Title: Plasmodium falciparum PF3D7_1011200.1 (BET1-like protein, putative)

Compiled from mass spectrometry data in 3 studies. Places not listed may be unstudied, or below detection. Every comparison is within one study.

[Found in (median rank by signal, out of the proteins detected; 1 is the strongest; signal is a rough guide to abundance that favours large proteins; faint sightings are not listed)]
gametocytes: #800 of 4300 (1 study)
cultured cells: #1600 of 3800 (2 studies)
asexual blood stage (Plasmodium falciparum with Homo sapiens): #3000 of 5900 (1 study)

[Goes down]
GID1 knockout vs wild type [Plasmodium falciparum parasites in cultured human red blood cells, whole cell lysate]: 1.6× (n=5)